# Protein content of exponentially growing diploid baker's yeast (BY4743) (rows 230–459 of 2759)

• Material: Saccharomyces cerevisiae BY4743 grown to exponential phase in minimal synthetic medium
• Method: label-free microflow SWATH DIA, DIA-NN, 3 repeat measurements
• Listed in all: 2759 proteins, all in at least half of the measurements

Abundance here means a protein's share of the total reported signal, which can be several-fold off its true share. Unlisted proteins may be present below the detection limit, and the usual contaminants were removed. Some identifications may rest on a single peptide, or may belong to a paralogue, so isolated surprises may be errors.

| rank | gene name | name | amount (%) |
| --- | --- | --- | --- |
| 230 | CIT1 | Citrate synthase, mitochondrial | 0.11 |
| 231 | SAC6 | Fimbrin | 0.11 |
| 232 | HTB2/HTB1 | Histone H2B.2 | 0.11 |
| 233 | TRX2 | Thioredoxin-2 | 0.11 |
| 234 | SCP160 | Protein SCP160 | 0.11 |
| 235 | MIR1 | Mitochondrial phosphate carrier protein | 0.11 |
| 236 | PMI40 | Mannose-6-phosphate isomerase | 0.11 |
| 237 | BAT1/BAT2 | Branched-chain-amino-acid aminotransferase, mitochondrial | 0.11 |
| 238 | GLK1 | Glucokinase-1 | 0.11 |
| 239 | GFA1 | Glutamine--fructose-6-phosphate aminotransferase [isomerizing] | 0.11 |
| 240 | PAB1 | Polyadenylate-binding protein, cytoplasmic and nuclear | 0.11 |
| 241 | ACS2 | Acetyl-coenzyme A synthetase 2 | 0.11 |
| 242 | RPS16A/RPS16B | Small ribosomal subunit protein uS9A | 0.11 |
| 243 | MRP8 | Uncharacterized protein MRP8 | 0.11 |
| 244 | ERG13 | Hydroxymethylglutaryl-CoA synthase | 0.11 |
| 245 | HYP2 | Eukaryotic translation initiation factor 5A-1 | 0.11 |
| 246 | SSS1 | Protein transport protein SSS1 | 0.11 |
| 247 | PYC1/PYC2 | Pyruvate carboxylase 1 | 0.11 |
| 248 | ASN1/ASN2 | Asparagine synthetase [glutamine-hydrolyzing] 1 | 0.1 |
| 249 | GUA1 | GMP synthase [glutamine-hydrolyzing] | 0.1 |
| 250 | TUB2 | Tubulin beta chain | 0.1 |
| 251 | YPT1 | GTP-binding protein YPT1 | 0.1 |
| 252 | ADH3 | Alcohol dehydrogenase 3, mitochondrial | 0.1 |
| 253 | ARG4 | Argininosuccinate lyase | 0.1 |
| 254 | MBF1 | Multiprotein-bridging factor 1 | 0.1 |
| 255 | HIS1 | ATP phosphoribosyltransferase | 0.1 |
| 256 | MDH1 | Malate dehydrogenase, mitochondrial | 0.099 |
| 257 | APE1 | Vacuolar aminopeptidase 1 | 0.099 |
| 258 | HSP31 | Glutathione-independent glyoxalase HSP31 | 0.099 |
| 259 | ACB1 | Acyl-CoA-binding protein | 0.099 |
| 260 | CHC1 | Clathrin heavy chain | 0.098 |
| 261 | ABP1 | Actin-binding protein | 0.098 |
| 262 | ADE1 | Phosphoribosylaminoimidazole-succinocarboxamide synthase | 0.098 |
| 263 | SGT2 | Small glutamine-rich tetratricopeptide repeat-containing protein 2 | 0.097 |
| 264 | VMA13 | V-type proton ATPase subunit H | 0.097 |
| 265 | QCR2 | Cytochrome b-c1 complex subunit 2, mitochondrial | 0.097 |
| 266 | STI1 | Heat shock protein STI1 | 0.097 |
| 267 | MMF1 | Protein MMF1, mitochondrial | 0.097 |
| 268 | YMR315W | Uncharacterized protein YMR315W | 0.097 |
| 269 | TRR1 | Thioredoxin reductase 1 | 0.097 |
| 270 | SBA1 | Co-chaperone protein SBA1 | 0.097 |
| 271 | RPL43B/RPL43A | Large ribosomal subunit protein eL43B | 0.096 |
| 272 | RPL26B | Large ribosomal subunit protein uL24B | 0.096 |
| 273 | SOD1 | Superoxide dismutase [Cu-Zn] | 0.095 |
| 274 | IDP1 | Isocitrate dehydrogenase [NADP], mitochondrial | 0.095 |
| 275 | ADH4 | Alcohol dehydrogenase 4 | 0.094 |
| 276 | YPL225W | Protein PBDC1 homolog | 0.094 |
| 277 | NPL3 | Serine/arginine (SR)-type shuttling mRNA binding protein NPL3 | 0.093 |
| 278 | ADO1 | Adenosine kinase | 0.093 |
| 279 | ASP3-1/ASP3-4/ASP3-2/… | L-asparaginase 2-1 | 0.093 |
| 280 | VAS1 | Valine--tRNA ligase, mitochondrial | 0.092 |
| 281 | RPL22A | Large ribosomal subunit protein eL22A | 0.092 |
| 282 | MET10 | Sulfite reductase [NADPH] flavoprotein component | 0.091 |
| 283 | ADE2 | Phosphoribosylaminoimidazole carboxylase | 0.091 |
| 284 | GCN1 | eIF-2-alpha kinase activator GCN1 | 0.091 |
| 285 | BZZ1 | Protein BZZ1 | 0.091 |
| 286 | MET5 | Sulfite reductase [NADPH] subunit beta | 0.091 |
| 287 | FRD1 | Fumarate reductase 1 | 0.091 |
| 288 | IMD3 | Inosine-5'-monophosphate dehydrogenase 3 | 0.09 |
| 289 | SES1 | Serine--tRNA ligase, cytoplasmic | 0.09 |
| 290 | HMF1 | Protein HMF1 | 0.09 |
| 291 | THS1 | Threonine--tRNA ligase, cytoplasmic | 0.09 |
| 292 | GAS1 | 1,3-beta-glucanosyltransferase GAS1 | 0.09 |
| 293 | DAK1 | Dihydroxyacetone kinase 1 | 0.09 |
| 294 | CPA2 | Carbamoyl phosphate synthase arginine-specific large chain | 0.09 |
| 295 | ECM33 | Cell wall protein ECM33 | 0.089 |
| 296 | YHR020W | Putative proline--tRNA ligase YHR020W | 0.089 |
| 297 | LEU4/LEU9 | 2-isopropylmalate synthase | 0.088 |
| 298 | GUK1 | Guanylate kinase | 0.088 |
| 299 | VMA10 | V-type proton ATPase subunit G | 0.088 |
| 300 | TIF5 | Eukaryotic translation initiation factor 5 | 0.087 |
| 301 | HRI1 | Protein HRI1 | 0.087 |
| 302 | EXG1 | Glucan 1,3-beta-glucosidase I/II | 0.087 |
| 303 | SEC14 | SEC14 cytosolic factor | 0.087 |
| 304 | STM1 | Suppressor protein STM1 | 0.086 |
| 305 | ATP4 | ATP synthase subunit 4, mitochondrial | 0.086 |
| 306 | UBA1 | Ubiquitin-activating enzyme E1 1 | 0.085 |
| 307 | COR1 | Cytochrome b-c1 complex subunit 1, mitochondrial | 0.085 |
| 308 | YDJ1 | Mitochondrial protein import protein MAS5 | 0.083 |
| 309 | YRA1 | RNA annealing protein YRA1 | 0.083 |
| 310 | HHT1 | Histone H3 | 0.083 |
| 311 | SER1 | Phosphoserine aminotransferase | 0.081 |
| 312 | GCD11 | Eukaryotic translation initiation factor 2 subunit gamma | 0.081 |
| 313 | PDB1 | Pyruvate dehydrogenase E1 component subunit beta, mitochondrial | 0.081 |
| 314 | IMD4/IMD3 | Inosine-5'-monophosphate dehydrogenase 4 | 0.081 |
| 315 | TUF1 | Elongation factor Tu, mitochondrial | 0.08 |
| 316 | LSC1 | Succinate--CoA ligase [ADP-forming] subunit alpha, mitochondrial | 0.08 |
| 317 | VPS1 | Vacuolar protein sorting-associated protein 1 | 0.079 |
| 318 | ADE6 | Phosphoribosylformylglycinamidine synthase | 0.079 |
| 319 | YNR034W-A | Uncharacterized protein YNR034W-A | 0.078 |
| 320 | ADE13 | Adenylosuccinate lyase | 0.078 |
| 321 | RPS21A/RPS21B | Small ribosomal subunit protein eS21A | 0.078 |
| 322 | RPL38 | Large ribosomal subunit protein eL38 | 0.078 |
| 323 | KAP123 | Importin subunit beta-4 | 0.078 |
| 324 | RPS15 | Small ribosomal subunit protein uS19 | 0.077 |
| 325 | BFR1 | Nuclear segregation protein BFR1 | 0.077 |
| 326 | SPE3 | Spermidine synthase SPE3 | 0.077 |
| 327 | ILV6 | Acetolactate synthase small subunit, mitochondrial | 0.077 |
| 328 | SCS2 | Vesicle-associated membrane protein-associated protein SCS2 | 0.077 |
| 329 | FRS2 | Phenylalanine--tRNA ligase alpha subunit | 0.076 |
| 330 | GOR1 | Glyoxylate reductase 1 | 0.076 |
| 331 | MLC1 | Myosin light chain 1 | 0.075 |
| 332 | ARO1 | Pentafunctional AROM polypeptide | 0.075 |
| 333 | PRX1 | Peroxiredoxin PRX1, mitochondrial | 0.075 |
| 334 | MET3 | Sulfate adenylyltransferase | 0.075 |
| 335 | URA5 | Orotate phosphoribosyltransferase 1 | 0.074 |
| 336 | YPT31/YPT32 | GTP-binding protein YPT31/YPT8 | 0.074 |
| 337 | SBP1 | Single-stranded nucleic acid-binding protein | 0.074 |
| 338 | RPS29A | Small ribosomal subunit protein uS14A | 0.074 |
| 339 | ACO2 | Homocitrate dehydratase, mitochondrial | 0.074 |
| 340 | ARG5,6 | Protein ARG5,6, mitochondrial | 0.074 |
| 341 | GRE3 | NADPH-dependent aldose reductase GRE3 | 0.073 |
| 342 | YNL208W | Uncharacterized protein YNL208W | 0.073 |
| 343 | FRS1 | Phenylalanine--tRNA ligase beta subunit | 0.072 |
| 344 | PAA1 | Polyamine N-acetyltransferase 1 | 0.072 |
| 345 | ADE16 | Bifunctional purine biosynthesis protein ADE16 | 0.072 |
| 346 | ALD4 | Potassium-activated aldehyde dehydrogenase, mitochondrial | 0.071 |
| 347 | ARB1 | ABC transporter ATP-binding protein ARB1 | 0.071 |
| 348 | TYS1 | Tyrosine--tRNA ligase, cytoplasmic | 0.071 |
| 349 | PNC1 | Nicotinamidase | 0.071 |
| 350 | PGM2 | Phosphoglucomutase 2 | 0.07 |
| 351 | ARA1 | D-arabinose dehydrogenase [NAD(P)+] heavy chain | 0.07 |
| 352 | SUP45 | Eukaryotic peptide chain release factor subunit 1 | 0.07 |
| 353 | ARO4 | Phospho-2-dehydro-3-deoxyheptonate aldolase, tyrosine-inhibited | 0.069 |
| 354 | FPR3 | Peptidyl-prolyl cis-trans isomerase | 0.069 |
| 355 | ASN2 | Asparagine synthetase [glutamine-hydrolyzing] 2 | 0.069 |
| 356 | ATP5 | ATP synthase subunit 5, mitochondrial | 0.069 |
| 357 | SEC4 | Ras-related protein SEC4 | 0.068 |
| 358 | DYS1 | Deoxyhypusine synthase | 0.068 |
| 359 | ADE4 | Amidophosphoribosyltransferase | 0.067 |
| 360 | APE3 | Aminopeptidase Y | 0.067 |
| 361 | PYP1 | Polyol phosphate phosphatase PYP1 | 0.067 |
| 362 | AAT2 | Aspartate aminotransferase, cytoplasmic | 0.067 |
| 363 | RPP1B | Large ribosomal subunit protein P1B | 0.067 |
| 364 | NOP1 | rRNA 2'-O-methyltransferase fibrillarin | 0.067 |
| 365 | COX4 | Cytochrome c oxidase subunit 4, mitochondrial | 0.067 |
| 366 | SUI2 | Eukaryotic translation initiation factor 2 subunit alpha | 0.066 |
| 367 | ZUO1 | Zuotin | 0.066 |
| 368 | ERG6 | Sterol 24-C-methyltransferase ERG6 | 0.066 |
| 369 | GRX2 | Glutaredoxin-2 | 0.066 |
| 370 | TUB1/TUB3 | Tubulin alpha-1 chain | 0.066 |
| 371 | PRE6 | Proteasome subunit alpha type-4 | 0.066 |
| 372 | RPS25B/RPS25A | Small ribosomal subunit protein eS25B | 0.066 |
| 373 | TIF3 | Eukaryotic translation initiation factor 4B | 0.065 |
| 374 | APA1 | Protein APA1 | 0.065 |
| 375 | RDL1 | Thiosulfate:glutathione sulfurtransferase | 0.065 |
| 376 | PRO2 | Gamma-glutamyl phosphate reductase | 0.065 |
| 377 | PHO88 | SRP-independent targeting protein 3 | 0.065 |
| 378 | HCR1 | Eukaryotic translation initiation factor 3 subunit J | 0.065 |
| 379 | ILS1 | Isoleucine--tRNA ligase, cytoplasmic | 0.065 |
| 380 | IDH1 | Isocitrate dehydrogenase [NAD] subunit 1, mitochondrial | 0.064 |
| 381 | TPS1 | Alpha,alpha-trehalose-phosphate synthase [UDP-forming] 56 kDa subunit | 0.064 |
| 382 | YPR1 | Aldehyde reductase YPR1 | 0.064 |
| 383 | EHT1 | Medium-chain fatty acid ethyl ester synthase/esterase 2 | 0.064 |
| 384 | APE2 | Aminopeptidase 2, mitochondrial | 0.064 |
| 385 | FUM1 | Fumarate hydratase, mitochondrial | 0.064 |
| 386 | LYS2 | L-2-aminoadipate reductase | 0.064 |
| 387 | CPR3 | Peptidyl-prolyl cis-trans isomerase C, mitochondrial | 0.063 |
| 388 | AIP1 | Actin-interacting protein 1 | 0.063 |
| 389 | GPH1 | Glycogen phosphorylase | 0.063 |
| 390 | HOM3 | Aspartokinase | 0.063 |
| 391 | FAA1 | Long-chain-fatty-acid--CoA ligase 1 | 0.063 |
| 392 | SIS1 | Protein SIS1 | 0.063 |
| 393 | ATP3 | ATP synthase subunit gamma, mitochondrial | 0.063 |
| 394 | VMA5 | V-type proton ATPase subunit C | 0.062 |
| 395 | SHM1 | Serine hydroxymethyltransferase, mitochondrial | 0.062 |
| 396 | ARP2 | Actin-related protein 2 | 0.062 |
| 397 | PRE10 | Probable proteasome subunit alpha type-7 | 0.062 |
| 398 | PRE5 | Proteasome subunit alpha type-6 | 0.062 |
| 399 | SCW4 | Probable family 17 glucosidase SCW4 | 0.061 |
| 400 | RIB4 | 6,7-dimethyl-8-ribityllumazine synthase | 0.061 |
| 401 | NOP56 | Nucleolar protein 56 | 0.061 |
| 402 | RPS28B/RPS28A | Small ribosomal subunit protein eS28B | 0.061 |
| 403 | MCR1 | NADH-cytochrome b5 reductase 2 | 0.061 |
| 404 | NOP58 | Nucleolar protein 58 | 0.06 |
| 405 | GDI1 | Rab GDP-dissociation inhibitor | 0.06 |
| 406 | SER33 | D-3-phosphoglycerate dehydrogenase 2 | 0.06 |
| 407 | GLT1 | Glutamate synthase [NADH] | 0.06 |
| 408 | COP1 | Coatomer subunit alpha | 0.06 |
| 409 | CLU1 | Clustered mitochondria protein 1 | 0.06 |
| 410 | SEC27 | Coatomer subunit beta' | 0.059 |
| 411 | IDH2 | Isocitrate dehydrogenase [NAD] subunit 2, mitochondrial | 0.059 |
| 412 | KES1 | Oxysterol-binding protein homolog 4 | 0.059 |
| 413 | POL30 | Proliferating cell nuclear antigen | 0.059 |
| 414 | YHM2 | Citrate/oxoglutarate carrier protein | 0.059 |
| 415 | SRV2 | Adenylyl cyclase-associated protein | 0.058 |
| 416 | LIA1 | Deoxyhypusine hydroxylase | 0.058 |
| 417 | ZWF1 | Glucose-6-phosphate 1-dehydrogenase | 0.058 |
| 418 | GET3 | ATPase GET3 | 0.058 |
| 419 | DHH1 | ATP-dependent RNA helicase DHH1 | 0.058 |
| 420 | ANB1 | Eukaryotic translation initiation factor 5A-2 | 0.058 |
| 421 | RPT6 | 26S proteasome regulatory subunit 8 homolog | 0.057 |
| 422 | ARO2 | Chorismate synthase ARO2 | 0.057 |
| 423 | GCV1 | Aminomethyltransferase, mitochondrial | 0.057 |
| 424 | CCT2 | T-complex protein 1 subunit beta | 0.057 |
| 425 | HNT1 | Adenosine 5'-monophosphoramidase HNT1 | 0.056 |
| 426 | RVB1 | RuvB-like protein 1 | 0.056 |
| 427 | CBF5 | H/ACA ribonucleoprotein complex subunit CBF5 | 0.056 |
| 428 | YPT7 | Ypt/Rab-type GTPase YPT7 | 0.056 |
| 429 | SEC13 | Protein transport protein SEC13 | 0.056 |
| 430 | TOH1 | Probable circularly permuted 1,3-beta-glucanase YJL171C | 0.055 |
| 431 | LYS4 | Homoaconitase, mitochondrial | 0.055 |
| 432 | RPG1 | Eukaryotic translation initiation factor 3 subunit A | 0.055 |
| 433 | TIF6 | Eukaryotic translation initiation factor 6 | 0.055 |
| 434 | BNA3 | Probable kynurenine--oxoglutarate transaminase BNA3 | 0.055 |
| 435 | NPT1 | Nicotinate phosphoribosyltransferase | 0.055 |
| 436 | SNU13 | 13 kDa ribonucleoprotein-associated protein | 0.055 |
| 437 | CPR6 | Peptidyl-prolyl cis-trans isomerase CPR6 | 0.054 |
| 438 | RHO1 | GTP-binding protein RHO1 | 0.054 |
| 439 | UBC1 | Ubiquitin-conjugating enzyme E2 1 | 0.054 |
| 440 | CCT3 | T-complex protein 1 subunit gamma | 0.054 |
| 441 | ILV1 | Threonine dehydratase, mitochondrial | 0.054 |
| 442 | HIS5 | Histidinol-phosphate aminotransferase | 0.053 |
| 443 | ARI1 | NADPH-dependent aldehyde reductase ARI1 | 0.053 |
| 444 | GLN4 | Glutamine--tRNA ligase | 0.053 |
| 445 | RIM1 | Single-stranded DNA-binding protein RIM1, mitochondrial | 0.053 |
| 446 | TRP2 | Anthranilate synthase component 1 | 0.053 |
| 447 | GRX1 | Glutaredoxin-1 | 0.052 |
| 448 | QCR7 | Cytochrome b-c1 complex subunit 7, mitochondrial | 0.052 |
| 449 | FKS1/GSC2 | 1,3-beta-glucan synthase component FKS1 | 0.052 |
| 450 | BCY1 | cAMP-dependent protein kinase regulatory subunit | 0.052 |
| 451 | YCP4 | Flavoprotein-like protein YCP4 | 0.052 |
| 452 | CCT4 | T-complex protein 1 subunit delta | 0.052 |
| 453 | RPT1 | 26S proteasome regulatory subunit 7 homolog | 0.052 |
| 454 | LPD1 | Dihydrolipoyl dehydrogenase, mitochondrial | 0.052 |
| 455 | HXT3 | Low-affinity glucose transporter HXT3 | 0.052 |
| 456 | SEC31 | Protein transport protein SEC31 | 0.052 |
| 457 | RVS161 | Reduced viability upon starvation protein 161 | 0.051 |
| 458 | RPN11 | Ubiquitin carboxyl-terminal hydrolase RPN11 | 0.051 |
| 459 | HTS1 | Histidine--tRNA ligase, mitochondrial | 0.051 |